Sus scrofa Plexin B2 (PLXNB2)

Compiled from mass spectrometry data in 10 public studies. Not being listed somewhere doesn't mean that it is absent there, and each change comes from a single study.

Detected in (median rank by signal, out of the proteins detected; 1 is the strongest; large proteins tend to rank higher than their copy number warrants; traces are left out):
• anterior pituitary cells [no. 130 of 6400 (1 study)]
• granulosa cells [no. 230 of 3100 (1 study)]
• cerebrospinal fluid [no. 240 of 740 (1 study)]
• pituitary gland [no. 1400 of 6400 (1 study)]
• pancreatic ductal organoids [no. 1600 of 8300 (1 study)]
• pancreas [no. 2600 of 6500 (2 studies, 1900 to 3300)]
• caudate nucleus [no. 2700 of 5100 (1 study)]
• lung [no. 2900 of 6100 (1 study)]
• cerebral cortex [no. 2600 of 4600 (1 study)]
• longissimus dorsi muscle [no. 3500 of 5100 (1 study)]

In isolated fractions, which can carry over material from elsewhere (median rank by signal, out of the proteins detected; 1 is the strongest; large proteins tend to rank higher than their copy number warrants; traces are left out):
• gastric parietal cells, stimulation-associated vesicles [no. 210 of 2400 (1 study)]
• gastric parietal cells, tubulovesicles [no. 230 of 2400 (1 study)]